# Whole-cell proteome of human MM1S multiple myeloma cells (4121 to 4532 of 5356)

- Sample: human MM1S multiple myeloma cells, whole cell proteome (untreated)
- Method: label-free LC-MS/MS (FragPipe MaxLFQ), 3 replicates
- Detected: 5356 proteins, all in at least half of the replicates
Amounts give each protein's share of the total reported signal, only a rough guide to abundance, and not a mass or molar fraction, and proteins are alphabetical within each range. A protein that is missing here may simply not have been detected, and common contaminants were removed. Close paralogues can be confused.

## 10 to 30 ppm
- AAK1
- ABHD17B
- ABRAXAS2
- ACBD5
- ACTR5
- ACTR6
- ADD2
- AFG2B
- AGPAT3
- AKAP17A
- AKT1
- ALG11
- AMFR
- ANAPC5
- ANGEL2
- ANKRD13A
- AP1G2
- APOBEC3D
- ARFGEF1
- ARFGEF3
- ARL2
- ARL6
- ASCC1
- ASS1
- ATAD2B
- ATG101
- ATG5
- ATP11C
- ATP2B1
- ATP6V0A2
- ATP7A
- ATP8A1
- ATRX
- BAG5
- BDH2
- BECN1
- BICD1
- BRAF
- BRAT1
- BRD7
- BSPRY
- BUB1B
- C15orf40
- C1GALT1
- C1orf50
- C2orf69
- C9orf78
- CASP2
- CASP4
- CBX8
- CCDC134
- CCDC6
- CCNB1
- CCNL1
- CCNT1
- CD99L2
- CDC23
- CDC42BPA
- CDK5RAP2
- CENPF
- CEP250
- CEP97
- CFDP1
- CHAF1A
- CHD7
- CHST12
- CIAO3
- CIP2A
- CKS2
- CLCC1
- CLK3
- CLN5
- CNOT11
- CNOT4
- CNST
- COA4
- COA7
- COBLL1
- COG2
- COG4
- COG6
- COMMD5
- COMMD7
- COQ7
- COTL1
- CPTP
- CRAT
- CRYZL1
- CSNK1E
- CTU2
- CYTIP
- DAG1
- DAPP1
- DDX51
- DDX54
- DHRS4
- DHX57
- DIAPH2
- DICER1
- DMAP1
- DNAAF10
- DNAJC16
- DOCK9
- DOK2
- DPH2
- DTNA
- DUSP22
- EIF2AK3
- EIF2AK4
- EMB
- EMC10
- EML2
- EPG5
- ERCC3
- ERICH1
- ESS2
- ETV6
- EXD2
- EXOC6
- FAIM
- FASTKD1
- FBP1
- FERMT1
- FHIP1B
- FMNL2
- FNBP1
- FRMD6
- G6PC3
- GAB1
- GATAD2A
- GATB
- GATC
- GCC1
- GEMIN4
- GEMIN6
- GGA2
- GGA3
- GID4
- GLIPR2
- GNB1L
- GOLGA3
- GOSR2
- GPAT4
- GPATCH4
- GPATCH8
- GPBP1
- GPD2
- GPHN
- GPRIN3
- GSN
- GTF2H1
- HDAC7
- HEXIM1
- HIP1R
- HPSE
- HSD17B8
- HSDL1
- HSF1
- HTATIP2
- IBA57
- IKBKB
- IL4I1
- INTS2
- INTS4
- INTS7
- IPO13
- IQGAP3
- IRF2BP1
- ISCA1
- ISG15
- ITGAV
- IVNS1ABP
- JAKMIP1
- KAT6A
- KDELR2
- KDM5C
- KIF14
- KIF15
- KIF3A
- KIF4A
- KIFC1
- KLHL6
- KRIT1
- LARP4
- LMBRD1
- LMBRD2
- LRCH4
- LYSMD3
- MACO1
- MAF1
- MAN1A2
- MAPKAP1
- MAPKAPK3
- MAST2
- MBD4
- MBLAC2
- MCL1
- MDP1
- MEAF6
- MED14
- MED17
- MED8
- MIF4GD
- MLF2
- MLH1
- MMS22L
- MNAT1
- MORC3
- MORF4L1
- MPV17
- MRPL34
- MRPL35
- MTERF3
- MTG1
- MTIF3
- MTMR10
- MTMR2
- MTO1
- MTR
- MZT2B
- N4BP1
- NAA20
- NAA25
- NAA35
- NADSYN1
- NAF1
- NAGA
- NBN
- NCAPD3
- NCAPG2
- NCBP3
- NCOR1
- NDUFAF1
- NEDD4
- NEPRO
- NFXL1
- NGDN
- NHLRC3
- NIPSNAP3A
- NME3
- NSA2
- NT5C
- NUF2
- NXT1
- OARD1
- OAS3
- ORC4
- ORC5
- OSBPL2
- P3H1
- PARD3
- PARS2
- PCIF1
- PDE6D
- PDLIM5
- PDZD11
- PECR
- PEX16
- PEX3
- PFN2
- PHKA2
- PI4KB
- PIEZO1
- PIK3C2A
- PIK3CB
- PIK3CG
- PLCL2
- PLD3
- PLOD1
- PLPP1
- PLXNB2
- POGLUT3
- POLB
- POLR1F
- POLR3E
- POP4
- POT1
- PPIL2
- PPIL4
- PRAF2
- PRMT3
- PRPF18
- PRPF39
- PTGR3
- PYCR3
- R3HCC1
- RAB39B
- RAD9A
- RAP2A
- RASSF4
- RBM12B
- RBM27
- RBM45
- RBM7
- RELB
- RMC1
- RNF114
- RNF14
- RNF31
- RPS6KA1
- RPS6KB2
- RSF1
- RSRC1
- RXRB
- SDSL
- SH2D4A
- SIRT6
- SLC12A2
- SLC12A9
- SLC19A1
- SLC25A15
- SLC25A40
- SLC30A5
- SLC30A7
- SLC35A1
- SLC38A1
- SLC41A3
- SLC6A9
- SLFN13
- SMG1
- SMG7
- SP100
- SPECC1
- SPECC1L
- SPEN
- SPIN1
- SPRYD3
- SRR
- SSBP2
- SSR2
- STK11IP
- STK3
- STRN3
- STX4
- STX8
- STXBP1
- SUDS3
- SUGP1
- SURF2
- SURF6
- SUZ12
- SYNE2
- SYNRG
- TAF5
- TAF6
- TAF7
- TARBP2
- TATDN3
- TBCEL
- TBL1X
- TCAF2
- TDRKH
- TECPR1
- TEP1
- TIMELESS
- TIMM29
- TJAP1
- TJP1
- TMC6
- TMC8
- TMEM223
- TMEM263
- TMEM68
- TOM1L2
- TOMM40L
- TPRG1L
- TRAF6
- TRAPPC6B
- TRIM21
- TRPT1
- TRUB1
- TSC1
- TSC2
- TTC13
- TTC27
- TYK2
- UBA7
- UBP1
- UBXN6
- UHRF2
- UIMC1
- UNC13B
- USE1
- USF2
- USP16
- USP22
- USP36
- UTRN
- VAV2
- VCPIP1
- WARS2
- WASHC3
- WDR48
- WDR55
- WDR91
- WIZ
- WNK1
- WRAP53
- XIAP
- XPO6
- YOD1
- YY1
- ZBTB7A
- ZC3H14
- ZC3H7A
- ZC3H7B
- ZCCHC3
- ZCCHC8
- ZFYVE19
- ZNF22
- ZNF830
- ZWILCH